Plasmodium falciparum PF3D7_0924100 Uncharacterized protein [Q8I2R6]

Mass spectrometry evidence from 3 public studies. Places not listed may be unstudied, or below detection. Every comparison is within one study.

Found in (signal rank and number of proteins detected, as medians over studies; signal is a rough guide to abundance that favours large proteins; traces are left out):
* cultured cells; #1900 of 3800 (2 studies, 1800 to 2000)
* asexual blood stage (Plasmodium falciparum with Homo sapiens); #2600 of 5900 (1 study)
* gametocytes; #2300 of 4300 (1 study)

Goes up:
* Plasmodium falciparum parasites in cultured human red blood cells, whole cell lysate | GID1 knockout vs wild type | 1.6x (n=5)
* Plasmodium falciparum parasites in cultured human red blood cells, whole cell lysate | GID2 knockout vs wild type | 1.9x (n=5)